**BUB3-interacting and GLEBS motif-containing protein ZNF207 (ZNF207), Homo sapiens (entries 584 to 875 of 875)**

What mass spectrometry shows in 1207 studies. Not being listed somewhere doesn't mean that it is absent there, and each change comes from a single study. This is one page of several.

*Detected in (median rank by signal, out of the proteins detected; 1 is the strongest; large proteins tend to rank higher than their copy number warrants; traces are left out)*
* urothelial tumoroids: rank 2000 of 3800 (1 study)
* A549-hACE2 cells (Homo sapiens with Severe acute respiratory syndrome coronavirus 2): rank 2700 of 6700 (1 study)
* renal proximal tubular epithelial cells (Homo sapiens with BK polyomavirus): rank 2900 of 7500 (1 study)
* SK-N-SH cells (Homo sapiens with Japanese encephalitis virus): rank 1900 of 3200 (1 study)
* coronary artery smooth muscle cells: rank 2000 of 3400 (1 study)
* glioblastoma stem cells: rank 2000 of 3400 (1 study)
* Ewing sarcoma xenograft tumors (Homo sapiens with Mus musculus): rank 2500 of 5600 (1 study)
* iPS cells: rank 2100 of 3800 (4 studies, 970 to 2200)
* MDA-MB-415 cells: rank 2100 of 4000 (1 study)
* bladder cancer cell lines: rank 2300 of 4900 (1 study)
* anus: rank 1700 of 2600 (1 study)
* MEL202 R625G-DEG cells: rank 3000 of 7900 (1 study)
* LNCaP AI cells: rank 2800 of 6700 (1 study)
* right atrial appendage: rank 2100 of 3900 (1 study)
* KBM-7 cells: rank 2900 of 7500 (1 study)
* Huh7 cells (Homo sapiens with MERS coronavirus): rank 2800 of 6900 (1 study)
* placental villi: rank 1900 of 3200 (1 study)
* HFF-1 cells (Homo sapiens with Monkeypox virus): rank 1900 of 3000 (1 study)
* giant cell tumor of bone cells: rank 2900 of 7000 (1 study)
* PL45 cells: rank 1700 of 2500 (1 study)
* hepatocyte spheroids: rank 1900 of 3100 (2 studies, 1800 to 2100)
* pancreatic cancer cell lines: rank 2000 of 3500 (1 study)
* cultured breast cell line: rank 2900 of 6900 (1 study)
* dorsolateral prefrontal cortex: rank 1800 of 2800 (1 study)
* cardiac microtissues: rank 1800 of 2800 (1 study)
* HCC1937 cells: rank 2200 of 4100 (1 study)
* organotypic epidermis: rank 2800 of 6700 (1 study)
* SK-N-SH cells (Homo sapiens with West Nile virus): rank 2000 of 3200 (1 study)
* hepatocytes: rank 2300 of 4500 (5 studies, 2200 to 2700)
* intestinal epithelial cell monolayers: rank 2600 of 5500 (1 study)
* NCI-H838 cells: rank 2000 of 3100 (1 study)
* KM12L4a cells: rank 2600 of 5600 (1 study)
* NCI-H1568 cells: rank 3000 of 7200 (1 study)
* stem cell-derived cardiomyocyte aggregates: rank 2200 of 4000 (1 study)
* UPMD2 cells: rank 2000 of 3200 (1 study)
* colon goblet cells: rank 2900 of 6800 (1 study)
* lymphoblastoid cells: rank 2100 of 3600 (2 studies, 1500 to 2800)
* RH36 cells: rank 2300 of 4300 (1 study)
* liver spheroids: rank 2800 of 5900 (1 study)
* skin-derived mast cells: rank 2300 of 4100 (1 study)
* ovarian carcinoma: rank 2400 of 4400 (1 study)
* skin organoid epidermis: rank 3000 of 7100 (1 study)
* cerebellum: rank 2200 of 3800 (3 studies, 1600 to 2300)
* myocardium: rank 2800 of 6000 (1 study)
* liver: rank 2500 of 4800 (16 studies, middle half 2200 to 2800)
* BxPC-3 cells: rank 2100 of 3400 (2 studies, 2000 to 2200)
* osteosarcoma cells: rank 3100 of 7100 (1 study)
* thoracic aorta: rank 3000 of 6800 (1 study)
* circulating osteoprogenitor cells: rank 2000 of 2900 (1 study)
* tumor: rank 2900 of 6200 (1 study)
* pelvis bone marrow: rank 2700 of 5500 (1 study)
* bone marrow stromal stem cells: rank 2200 of 3700 (1 study)
* HLE-B3 cells: rank 2500 of 4600 (1 study)
* cultured adipocytes: rank 2900 of 6000 (1 study)
* heart: rank 2400 of 4200 (3 studies, 1300 to 2900)
* cartilage chondrocytes: rank 2100 of 3100 (1 study)
* N/TERT-1 keratinocytes: rank 3100 of 6900 (1 study)
* pancreatic tumor: rank 3400 of 8200 (2 studies, 1900 to 4900)
* glioblastoma primary cells: rank 2100 of 3200 (1 study)
* craniopharyngioma: rank 2300 of 3600 (1 study)
* mature monocyte-derived dendritic cells: rank 2300 of 3800 (1 study)
* QH cells: rank 2300 of 3500 (1 study)
* hepatic progenitor cells: rank 2200 of 3400 (1 study)
* ABC-1 cells: rank 2200 of 3300 (1 study)
* retinal pigment epithelium: rank 3200 of 7100 (1 study)
* hepatocyte-like cells: rank 2200 of 3300 (1 study)
* cerebral cortex: rank 2900 of 5600 (3 studies, 1900 to 3500)
* paraganglioma: rank 2300 of 3500 (1 study)
* Hs 578T cells: rank 2900 of 5600 (2 studies, 2700 to 3100)
* midbrain organoids: rank 2600 of 4400 (2 studies, 900 to 4200)
* mesenchymal stem cells: rank 3100 of 6300 (3 studies, 1000 to 3400)
* aortic valve: rank 2400 of 3800 (1 study)
* MCF7 and T47D cells: rank 3400 of 7400 (1 study)
* NALM-6 cells: rank 3600 of 8100 (1 study)
* JJN-3 cells: rank 3700 of 8400 (1 study)
* monocyte-derived mature dendritic cells: rank 2500 of 3900 (1 study)
* femoral artery: rank 2400 of 3600 (1 study)
* myoblasts (Homo sapiens with Zika virus): rank 2300 of 3300 (1 study)
* HCCLM3 cells: rank 3000 of 5800 (1 study)
* intracellular in epithelial cells (Pseudomonas aeruginosa with Homo sapiens): rank 2600 of 4200 (1 study)
* mesangial cells: rank 3300 of 6800 (1 study)
* iPSC-derived neural cells: rank 3700 of 8300 (1 study)
* monocyte-derived mature dendritic cells (Homo sapiens with Human alphaherpesvirus 2): rank 2500 of 3800 (1 study)
* pancreatic stellate cells: rank 2700 of 4200 (1 study)
* monocyte-derived mature dendritic cells (Homo sapiens with Human alphaherpesvirus 1): rank 2600 of 3900 (1 study)
* left ventricle: rank 3100 of 5600 (4 studies, 2100 to 4800)
* HFFF-TERT fibroblasts (Homo sapiens with human cytomegalovirus): rank 3200 of 5800 (1 study)
* cervical squamous cell carcinoma cells: rank 3400 of 6300 (1 study)
* CD4+ CAR-T cells: rank 3000 of 5100 (1 study)
* MDA-MB-231-LM2 cells: rank 3200 of 5600 (1 study)
* right atrium: rank 3100 of 5200 (2 studies, 3000 to 3300)
* macrophages: rank 2700 of 3900 (1 study)
* kidney tubulointerstitium: rank 3600 of 6800 (1 study)
* lung microvascular endothelial cells: rank 3000 of 4600 (1 study)
* iPSC-derived cardioids: rank 3000 of 4600 (1 study)
* NCI-H929 cells: rank 4200 of 8500 (1 study)
* placenta barrier model: rank 4000 of 7000 (1 study)
* iPSC-derived retinal pigment epithelium: rank 4100 of 7600 (1 study)
* synovial membrane: rank 4000 of 7000 (1 study)
* left atrium: rank 3500 of 5300 (1 study)
* ovarian clear cell carcinoma cells: rank 3800 of 6100 (1 study)
* osteoblasts: rank 4300 of 7100 (1 study)
* white matter: rank 4400 of 6900 (1 study)
* kidney tubular epithelial cells: rank 5100 of 9200 (1 study)
* fibroblasts (Homo sapiens with Murine respirovirus): rank 4600 of 7300 (1 study)
* prefrontal cortex: rank 5100 of 8500 (1 study)
* embryoid bodies: rank 4800 of 7200 (1 study)

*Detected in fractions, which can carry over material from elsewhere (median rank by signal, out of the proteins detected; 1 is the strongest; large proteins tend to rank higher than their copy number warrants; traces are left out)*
* MDA-MB-231 cells, nucleus: rank 300 of 4600 (1 study)
* HD-MB03 cells, nucleus: rank 210 of 2200 (1 study)
* naive pluripotent stem cells, chromatin: rank 450 of 5600 (1 study)
* KBM-7 cells, chromatin: rank 390 of 3200 (1 study)
* colorectal cancer organoids, culture medium: rank 470 of 3700 (1 study)
* HEK293 cells, nucleoplasm: rank 510 of 4000 (1 study)
* BLaER1 cells, chromatin: rank 570 of 4800 (1 study)
* Jurkat cells, nucleus: rank 380 of 1900 (1 study)
* REH cells, nucleus: rank 330 of 1400 (1 study)
* SU-DHL-5 cells, chromatin: rank 530 of 3400 (1 study)
* HEK293T cells, gel filtration complex fractions: rank 370 of 1500 (1 study)
* foreskin fibroblasts, cytoplasm: rank 730 of 5900 (1 study)
* WI-26 fibroblasts, culture medium: rank 430 of 2000 (1 study)
* LS1034 cells, culture medium: rank 730 of 5700 (1 study)
* HAP1 cells, nucleus: rank 500 of 2400 (1 study)
* HEK293F cells, nucleus: rank 730 of 5100 (1 study)
* IMR-90 cells, soluble fraction: rank 890 of 7100 (1 study)
* A549 cells, early endosomes (Homo sapiens with Influenza A virus): rank 940 of 7400 (1 study)
* HEK293 cells, chromatin: rank 750 of 4500 (1 study)
* U2OS cells, microtubule-enriched residue: rank 610 of 2800 (1 study)
* HEK293F cells, sucrose cushion pellet: rank 540 of 2000 (1 study)
* T128 cells, cell surface: rank 640 of 2800 (1 study)
* KG-1a cells, SMA-resistant membranes: rank 660 of 2700 (1 study)
* THP-1 cells, culture medium: rank 570 of 2000 (1 study)
* HEK293 cells, Sarkosyl-soluble fraction: rank 760 of 3300 (1 study)
* U2OS cells, nucleus: rank 750 of 3100 (1 study)
* HCT116 cells, nucleus: rank 790 of 3100 (2 studies, 750 to 820)
* HEK293 cells, mitochondria: rank 1200 of 7000 (2 studies, 890 to 1500)
* engineered vascular tissue, ECM-enriched extract (guanidine): rank 1300 of 7800 (1 study)
* SW480 cells, culture medium: rank 1100 of 5100 (1 study)
* BEAS-2B cells, nucleus: rank 930 of 3600 (1 study)
* NGP cells, plasma membrane: rank 1200 of 5500 (1 study)
* MDA-MB-231 cells, membranes: rank 1000 of 4300 (1 study)
* ASC52telo cells, extracellular vesicles: rank 1000 of 3700 (1 study)
* fibroblasts, nucleus: rank 1400 of 6600 (1 study)
* hippocampus, lysis buffer extract: rank 1100 of 4300 (1 study)
* A549 cells, late endosomes (Homo sapiens with Influenza A virus): rank 1500 of 7200 (1 study)
* fibroblasts, nucleus (Homo sapiens with Murine respirovirus): rank 1400 of 6600 (1 study)
* HEK293 cells, soluble fraction: rank 1200 of 4300 (1 study)
* MDA-MB-231 cells, cytosol: rank 1200 of 4200 (1 study)
* iPSC-derived cardiac fibroblast matrix, decellularized extracellular matrix: rank 1600 of 5700 (1 study)
* engineered vascular tissue, soluble extract: rank 2100 of 8100 (1 study)

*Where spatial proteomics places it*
* nucleus: U2OS cells, NCI-H1568 cells, NCI-H1975 cells, NCI-H2009 cells, NCI-H727 cells, Flp-In 293 cells, liver, HEK293 cells, SGBS adipocytes, SGBS preadipocytes, THP-1 cells

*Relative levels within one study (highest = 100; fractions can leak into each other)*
* RS4;11 cells 100, UT-7 cells 91, OCI-AML5 cells 84, THP-1 cells 83, down to HL-60 cells 43
* COG-LL-394h cells 100, NALL-1 cells 91, Kasumi-9 cells 88, TMD5 cells 87, down to BE-13 cells 35
* KYSE-270 cells 100, SU.86.86 cells 96, TT cells 52, COR-L24 cells 28
* 2102Ep cells 100, embryonic stem cells 71, foreskin fibroblasts 25
* stromal vascular fraction 100, white adipose tissue 48, adipocytes 21
* SW1990 cells 100, PANC-1 cells 80, AsPC-1 cells 69, MIA PaCa-2 cells 63, down to HPAC cells 55
* PH5CM-LTb1 cells 100, PH5CH-LTm cells 86, PH5CH cells 72, HLF cells 69, down to SNU-182 cells 44
* GIN8 cells 100, GIN28 cells 71, GIN31 cells 67, astrocytes 47
* fractions of neural stem cells: nucleus 100, whole 56, cytosol 46
* fractions of MDA-MB-231 cells: large extracellular vesicles 100, small extracellular vesicles 55, blebbisomes 42, motile vesicles 24

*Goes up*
* CR-1-31-B (10 nM, 36 h) vs DMSO, in human A375 melanoma cells: 1.5x (n=4)
* 24 h after induction vs uninduced, both DMSO vehicle, in chromatin fraction of human BLaER1 cells: 1.6x (n=3)
* 100 µM morphine (24 h) vs untreated, in extracellular vesicles released by primary human brain microvascular endothelial cells grown in culture: 3.2x (n=3)
* embryoid bodies vs iPSCs, in embryoid bodies differentiated from human hi12 iPSCs vs human hi12 induced pluripotent stem cells: 1.5x (n=3)
* HNF4A DNA-binding domain deletion vs wild type, at day 9, in hepatic progenitor cells (day 9 of differentiation) derived from human embryonic stem cells: 1.8x (n=4)
* 25 µM mitragynine (24 h) vs DMSO vehicle, in human HT-29 colorectal adenocarcinoma cells: 1.5x (n=5)
* 50 µM mitragynine (24 h) vs DMSO vehicle, in human HT-29 colorectal adenocarcinoma cells: 1.5x (n=5)
* day 1 vs day 0 of neuronal differentiation, in H9 human embryonic stem cells differentiating into induced neurons by NGN2 induction: 1.3x (n=2)
* day 6 vs day 0 of neuronal differentiation, in H9 human embryonic stem cells differentiating into induced neurons by NGN2 induction: 1.3x (n=2)
* iPSC 201B7 vs parental dermal fibroblasts, in human induced pluripotent stem cells 201B7 vs human dermal fibroblasts HDF1388 in culture: 2.4x (n=3)
* hepatocellular carcinoma tumor vs adjacent non-tumor tissue, in liver tissue from patients with hepatocellular carcinoma: 1.6x (n=124)
* hepatocellular carcinoma tumor vs matched adjacent non-tumor tissue, in liver tissue of hepatocellular carcinoma patients: 1.6x (n=8)
* lymphocyte-rich hepatocellular carcinoma vs adjacent normal tissue, in formalin-fixed paraffin-embedded liver tissue from patients with hepatocellular carcinoma: 1.6x (n=13)
* PMA (96 h) vs untreated, in human MO3.13 oligodendroglial cell line: 1.6x (n=3)
* 100 nM crenolanib vs DMSO control, in extracellular vesicles secreted by human MOLM-14 acute myeloid leukemia cells: 1.3x (n=3)
* 10 nM crenolanib plus 50 nM HPI-1 vs DMSO control, in extracellular vesicles secreted by human MOLM-14 acute myeloid leukemia cells: 1.4x (n=3)
* acinar cell carcinoma vs normal, in formalin-fixed paraffin-embedded pancreas tissue from people: 1.6x (n=9)
* synovial sarcoma vs undifferentiated pleomorphic sarcoma, in formalin-fixed paraffin-embedded soft tissue sarcoma tumours from patients: 1.9x (n=8)
* TNF plus cycloheximide (24 h) vs before treatment, in culture supernatant of human THP-1 cells: 3x (n=4)
* TNF plus Smac mimetic plus IDN-6556 (3 h) vs untreated, in culture supernatant of human U937 cells: 2.3x (n=4)
* reconditioning with whole blood vs decellularized, in tissue-engineered human veins: 1.7x (n=15)

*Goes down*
* 6 Gy irradiation (48 h) vs untreated, in PBRM1 knockout cells, in human 1BR3-hTERT immortalized fibroblasts: 1.4x (n=2)
* 22Rv1 prostate cancer cells vs benign RWPE-1 cells, both in MEM, in human 22Rv1 prostate cancer cells vs human RWPE-1 benign prostate epithelial cells: 3.1x (n=3)
* term vs second trimester gestation, in extracellular vesicles isolated from human amniotic fluid: 2.4x (n=6)
* EBV infection (14 days) vs uninfected, in primary B cells isolated from human peripheral blood and cultured: 1.4x (n=3)
* adipogenic differentiation (14 days) vs undifferentiated, in human bone marrow-derived mesenchymal stromal cells expanded in culture: 2.9x (n=5)
* cortical organoids (BrainPhys medium) vs undifferentiated iPSCs, in 10-week cortical organoids differentiated from human induced pluripotent stem cells vs human induced pluripotent stem cells (UCLiOO017-A-1 line): 2.5x (n=3)
* neoplastic parenchyma vs histologically healthy acinar parenchyma, in microdissected parenchymal regions of pancreas from pancreatic ductal adenocarcinoma patients: 22x (n=9)
* MVO26630 (AEP inhibitor, 24 h) vs untreated, in human HEK293 cells: 1.6x (n=3)
* day 12 of hepatogenic differentiation vs day 0 undifferentiated, in human induced pluripotent stem cells undergoing hepatogenic differentiation: 2.1x (n=4)
* day 12 of HC3X differentiation vs day 0 undifferentiated, in human induced pluripotent stem cells undergoing hepatogenic differentiation: 2.3x (n=4)
* day 20 of HC3X differentiation vs day 0 undifferentiated, in human induced pluripotent stem cells undergoing hepatogenic differentiation: 2.8x (n=4)
* ionizing radiation-induced senescence vs proliferating cells, in human hTERT RPE-1 retinal pigment epithelial cells: 2.6x (n=4)
* induced hepatocytes vs iPSCs, both control, in induced hepatocytes differentiated from human iPSCs in culture vs human induced pluripotent stem cells: 1.9x (n=5)
* Ngn2-induced neurons (18 days) vs hiPSCs, in human hiPSC-derived Ngn2-induced neurons vs human hiPSCs: 4x (n=2)
* 9 days of differentiation vs undifferentiated iPSCs, in human iPSC-derived NGN2-induced glial-free excitatory neurons (igNeurons) differentiated from iPSCs: 2x (n=3)
* day 40 neurons vs undifferentiated iPSCs, in human iPSC-derived NGN2-induced glial-free excitatory neurons (igNeurons) differentiated from iPSCs: 5.9x (n=3)
* day 7 of neuronal induction vs undifferentiated iPSCs, in human iPSC-derived cells carrying doxycycline-inducible NGN2, cultured feeder-free: 1.6x (n=3)
* day 14 of neuronal induction vs undifferentiated iPSCs, in human iPSC-derived cells carrying doxycycline-inducible NGN2, cultured feeder-free: 1.9x (n=3)
* day 60 vs day 5 of maturation, wild type, in human iPSC-derived cardiomyocytes: 1.9x (n=3)
* day 60 vs day 5 of maturation, cTnC D65A mutant, in human iPSC-derived cardiomyocytes: 5.4x (n=3)
* day 17 of differentiation vs day 0, in human induced pluripotent stem cells differentiated into keratinocytes in culture: 1.8x (n=5)
* day 21 of neuronal differentiation vs undifferentiated iPSCs, in human KOLF2.1J iPSCs differentiated into neurons in culture: 2.2x (n=5)
* day 28 of neuronal differentiation vs undifferentiated iPSCs, in human KOLF2.1J iPSCs differentiated into neurons in culture: 2.1x (n=5)
* day 5 vs day 3 of doxycycline-induced NGN3 differentiation, in human NGN3-inducible iPSC-derived neurons (NGN3m line) differentiated in culture: 1.9x (n=3)
* HSV-1 (MOI 0.1, 5 days) vs mock infection, in human iPSC-derived (KOLF2.1J) neurons differentiated for 21 days: 1.8x (n=3)
* HSV-1 (MOI 1, 5 days) vs mock infection, in human iPSC-derived (KOLF2.1J) neurons differentiated for 21 days: 3.4x (n=3)
* day 13 of differentiation vs day 0 iPSCs, in human Ff-I01 iPSCs differentiated into hepatocyte-like cells in 2D culture: 1.4x (n=3)
* day 17 of differentiation vs day 0 iPSCs, in human Ff-I01 iPSCs differentiated into hepatocyte-like cells in 2D culture: 1.7x (n=2)
* day 21 of differentiation vs day 0 iPSCs, in human Ff-I01 iPSCs differentiated into hepatocyte-like cells in 2D culture: 1.7x (n=3)
* ATP6V1E1 knockdown vs non-targeting control, in lysosomes isolated by Lyso-IP from human K562 CRISPRi cells (total lysosomal extract): 2.2x (n=3)
* imatinib-resistant ImR vs parental K562, both drug-free, in human K562 chronic myeloid leukemia cells and their imatinib-resistant derivative ImR: 1.3x (n=4)
* 100 nM CG-428 (2 h) vs DMSO, in human KM-12 colorectal cancer cells: 1.7x (n=3)
* differentiation day 4 (96 h) vs proliferating myoblasts (day -1), in immortalized human KM155C25 skeletal muscle satellite cells: 1.3x (n=3)
* LNCaP prostate cancer cells vs benign RWPE-1 cells, both in MEM, in human LNCaP prostate cancer cells vs human RWPE-1 benign prostate epithelial cells: 3.5x (n=3)
* M1 macrophages vs monocytes, in monocyte-derived myeloid cells from healthy human blood donors vs monocytes from healthy human blood donors: 1.8x (n=3)
* palbociclib (7 days) vs DMSO, in serum-containing medium, in human MDA-MB-231 breast cancer cells: 1.9x (n=2)
* palbociclib (7 days) vs DMSO, serum-free medium for the last 24 h, in human MDA-MB-231 breast cancer cells: 1.5x (n=3)
* MDA-MB-231 triple-negative breast cancer cells vs non-tumorigenic MCF-10A cells, in human MDA-MB-231 breast cancer cells vs human MCF-10A breast epithelial cells: 1.7x (n=9)
* CPYPP (10 µM, 24 h) vs untreated, in human MDA-MB-435 cells: 1.8x (n=2)
* day 10 vs day 1 of differentiation, with IGF1, in primary human myotubes differentiated in culture from skeletal muscle myoblasts in serum-free medium: 1.6x (n=4)
* day 59 duct-like organoids vs day 13 pancreatic progenitors, in pancreatic cells differentiated in vitro from human embryonic stem cell line HUES8: 1.4x (n=3)
* PC3 prostate cancer cells vs benign RWPE-1 cells, both in MEM, in human PC3 prostate cancer cells vs human RWPE-1 benign prostate epithelial cells: 2.6x (n=3)
* day 8 vs day 0 of neuronal induction, 2D culture, in human ReNcell neural stem cells differentiated into neurons: 1.5x (n=2)
* day 18 vs day 0 of neuronal induction, 2D culture, in human ReNcell neural stem cells differentiated into neurons: 2.2x (n=2)
* day 8 vs day 0 of neuronal induction, 3D culture, in human ReNcell neural stem cells differentiated into neurons: 1.7x (n=2)
* day 18 vs day 0 of neuronal induction, 3D culture, in human ReNcell neural stem cells differentiated into neurons: 2.9x (n=2)
* retinoic acid in 10% FBS for 6 days vs undifferentiated, in human SH-SY5Y neuroblastoma cells: 1.6x (n=3)
* 2 days after wounding vs 1 day after wounding, in full-thickness skin biopsies from leg wounds of healthy older adults: 1.3x (n=14)
* 7 days after wounding vs 1 day after wounding, in full-thickness skin biopsies from leg wounds of healthy older adults: 1.4x (n=14)
* aging vs control, in human WI-38 fibroblast cells: 1.9x

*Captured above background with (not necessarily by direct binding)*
* N-terminal miniTurbo-SOX10 pull-down vs NLS-miniTurbo control, in streptavidin pull-downs of biotinylated proteins from human A375 melanoma cells expressing miniTurbo-tagged SOX10 vs streptavidin pull-downs of biotinylated proteins from human A375 melanoma cells expressing nuclear-localized miniTurbo: quantified only in mT-SOX10 (n=3)
* HA-SARS-CoV-2 NSP6 pull-down vs control pull-down, in anti-HA pull-downs from human A549 cells expressing HA-tagged viral proteins: 2.3x (n=4)
* p62 pull-down vs IgG control, untreated cells, in anti-p62 immunoprecipitates from human A549 cells vs IgG control immunoprecipitates from human A549 cells: 16x (n=4)
* TCL1A antibody pull-down vs IgG isotype control, in immunoprecipitates from human chronic lymphocytic leukemia cells vs immunoprecipitates from human B-cell lysates: 6.2x (n=3)
* BioID2-CRBN pull-down vs control, in streptavidin pull-downs of biotinylated proteins from cultured human epithelial cells expressing BioID2 constructs: 4x (n=5)
* XIST RNA FISH+ labeling vs control, in streptavidin pull-downs of biotinylated proteins from fixed human cultured cells: 3.5x (n=3)
* BirA*-CAPAM pull-down vs NLS-BirA*, in streptavidin BioID pull-downs from human HEK293 T-REx Flp-In cells: 2.1x (n=3)
* BirA-ADAR1 p110 vs BirA-GFP, both poly(I:C) treated, in BioID proximity-labeling pull-downs from human Flp-In T-REx 293 cells: quantified only in p110 poly(I:C) (n=3)
* RNA1.2 sense probe vs antisense probe, in lncRNA RAP-MS pull-downs from human foreskin fibroblasts lytically infected with HCMV Toledo: quantified only in RNA1.2 sense (n=2)
* RNA4.9 sense probe vs antisense probe, in lncRNA RAP-MS pull-downs from human foreskin fibroblasts lytically infected with HCMV Toledo: quantified only in RNA4.9 sense (n=2)
* anti-FLAG (FLAG-TCF7L1) pull-down vs IgG control, in chromatin immunoprecipitates from doxycycline-induced human H9-TCF7L1 embryonic stem cells: 10x (n=3)
* RBM42-APEX2 pull-down vs parental control without APEX2, untreated, in streptavidin pull-downs of biotinylated nuclear proteins from human HCT116 cells: 21x (n=3)
* RBM42-APEX2 pull-down vs parental control without APEX2, both etoposide-treated, in streptavidin pull-downs of biotinylated nuclear proteins from human HCT116 cells: 23x (n=3)
* EYA4-APEX vs cytosolic APEX, in APEX proximity-labelling streptavidin pull-downs from human HEK293 cells expressing mu-opioid receptor: 6.7x (n=3)
* APEX2-CFTR WT pull-down vs non-transfected cells, in streptavidin pull-downs of biotinylated proteins from human HEK293 cells: quantified only in APEX2-CFTR WT (n=3)
* GlcNAz labeling vs no GlcNAz, in GlcNAz click-chemistry pull-downs from human HEK293T cells: 9x (n=3)
* BmTyr with Cu labeling vs untransfected, in human HEK293T cells, nucleus proximity-labeling samples: quantified only in BmTyr Cu (n=3)
* APEX2-SEC13 vs APEX2 alone, in parental cells, in human 293T cells expressing APEX2 alone or APEX2-tagged ER exit site components: 2.9x (n=4)
* APEX2-SEC23B vs APEX2 alone, in parental cells, in human 293T cells expressing APEX2 alone or APEX2-tagged ER exit site components: 3.5x (n=4)
* APEX2-SEC23A vs APEX2 alone, in TECPR2 mutant cells, in human 293T cells expressing APEX2 alone or APEX2-tagged ER exit site components: 3.2x (n=4)
* BioID-Myc-EYA4 pull-down vs BioID-Myc alone, in streptavidin pull-downs of biotinylated proteins from human HEK293T cells expressing BioID-Myc constructs: 4.3x (n=4)
* HA-NS1 (F103/M106, G184) pull-down vs untransfected control, in anti-HA pull-downs from human HEK293T cells: 10x (n=4)
* full-length HA-NS1 (PR8, S103/I106, G184) pull-down vs untransfected control, in anti-HA pull-downs from human HEK293T cells: 4.5x (n=4)
* GFP-USP7 pull-down vs GFP alone, in anti-GFP pull-downs from human K562 cells: quantified only in GFP-USP7 (n=3)
* ARNTL pull-down vs IgG, cells in FBS, in RIME pull-downs from human LNCaP prostate cancer cells: 2.1x (n=4)
* TRIM24 pull-down vs IgG, in RIME pull-downs from human MCF-7 cells: quantified only in MCF-7 TRIM24 (n=4)
* ERα pull-down vs IgG, both DMSO-treated, in RIME pull-downs from human MCF-7 cells: quantified only in ER DMSO (n=4)
* ERα pull-down vs IgG, both dTRIM24-treated, in RIME pull-downs from human MCF-7 cells: quantified only in ER dTRIM24 (n=4)
* anti-ER pull-down vs rabbit IgG, both DMSO-treated, in RIME pull-downs from human MCF7 cells: 2.5x (n=4)
* anti-ER pull-down vs rabbit IgG, both Nutlin-treated, in RIME pull-downs from human MCF7 cells: 2.8x (n=4)
* Ac4GalNAz-labelled pull-down vs vehicle (DMSO) pull-down, in streptavidin pull-downs of newly synthesized extracellular matrix proteins from human NCI-H358 lung carcinoma cell tumoroids: quantified only in tumoroid Ac4GalNAz (n=4)
* V5-CT45 pull-down vs V5 alone, in anti-V5 pull-downs from human OVCAR5 ovarian cancer cells: 2.8x (n=3)
* PPP4R3A-Venus vs Venus alone, V5 control cells, untreated, in affinity purifications from human OVCAR5 cells: quantified only in V5 R3A (n=3)
* Flag-Tet2CD pull-down vs empty vector pull-down, in anti-FLAG pull-downs from human SW480 colon cancer cells: quantified only in SW480 Tet2CD (n=3, technical repeats)
* poly(I:C) vs poly(C), in nucleic acid affinity pull-downs from lysates of human THP-1 cells: 6.3x (n=4)
* CDK11 pull-down vs rabbit IgG, DMSO-treated cells, in pull-downs from nuclear and chromatin lysates of human THP-1 cells: 11x (n=3)
* CDK11 pull-down vs rabbit IgG, OTS964-treated cells, in pull-downs from nuclear and chromatin lysates of human THP-1 cells: 6.2x (n=3)
* TurboID-PML wild type vs TurboID alone, in streptavidin pull-downs from human U2OS cell lines stably expressing TurboID constructs: quantified only in PML WT (n=3)
* TurboID-TAp53β pull-down vs TurboID alone, in streptavidin pull-downs from human U2OS Flp-In T-REx cells expressing TurboID fusions, induced with tetracycline for 24 h: quantified only in TAp53β (n=3)
* TurboID-Δ133p53α pull-down vs TurboID alone, in streptavidin pull-downs from human U2OS Flp-In T-REx cells expressing TurboID fusions, induced with tetracycline for 24 h: quantified only in Δ133p53α (n=3)
* TurboID-Δ133p53β pull-down vs TurboID alone, in streptavidin pull-downs from human U2OS Flp-In T-REx cells expressing TurboID fusions, induced with tetracycline for 24 h: quantified only in Δ133p53β (n=3)
* TurboID-Δ40p53α pull-down vs TurboID alone, in streptavidin pull-downs from human U2OS Flp-In T-REx cells expressing TurboID fusions, induced with tetracycline for 24 h: quantified only in Δ40p53α (n=3)
* AR pull-down vs normal rabbit serum control pull-down, both with DHT for 2 h, in RIME chromatin pull-downs from human VCaP cells: quantified only in AR DMSO DHT (n=3)

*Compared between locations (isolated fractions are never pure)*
* embryonal carcinoma cells vs foreskin fibroblasts, in Homo sapiens: 4.3x higher (n=3)
* late vs early endosomes, infected without amphotericin B, in Homo sapiens A549 cells: 1.7x lower (n=3)
* primary adipocytes vs stromal vascular fraction, in Homo sapiens: 3.8x lower (n=7)
* nucleus vs cytoplasm in mock-infected cells, in Homo sapiens cultured cells: 4.5x higher (n=4)
* embryonic stem cells vs foreskin fibroblasts, in Homo sapiens: 2.9x higher (n=3)
* foreskin fibroblasts vs HS980 embryonic stem cells, in Homo sapiens: 1.4x lower (n=3)
* nuclear vs cytoplasmic fraction, mock-infected, in Homo sapiens foreskin fibroblasts: 2.2x lower (n=3)
* nuclear fraction vs cytoplasmic fraction, in Homo sapiens HEK293F cells: 4.2x higher (n=4)
* HT-29 cells vs iPSCs, in Homo sapiens: 1.7x higher (n=3)
* Huh-7 Lunet hepatoma cells vs HEK293 cells, in Homo sapiens: 1.8x lower (n=4)
* neurites vs somata, wild-type ZNF804A, in Homo sapiens iPSC-derived cortical neurons: 2.2x lower (n=5)
* CD44-negative GLAST-negative oligodendrocyte-like cells vs CD44-positive GLAST-positive astrocyte-like cells, in sorted cells of the IDH1-mutant astrocytoma-derived line LGG275 after growth factor withdrawal: 2x higher (n=3)
* nucleus vs whole cell input, in human neural stem cells: 1.8x higher (n=4)
* nucleus vs cytosol, in human neural stem cells: 1.9x higher (n=4)
* PC3 vs 22RV1 cells, both vehicle controls in full medium, in Homo sapiens: 1.6x lower (n=2)
* small membrane-bound remnants vs cell lysate, in human SW480 colorectal cancer cells: quantified only in SW480 lysate (n=3)
* small membrane-bound remnants vs cell lysate, in human SW620 colorectal cancer cells: quantified only in SW620 lysate (n=3)
* whole adipose tissue vs stromal vascular fraction, in Homo sapiens: 1.7x lower (n=7)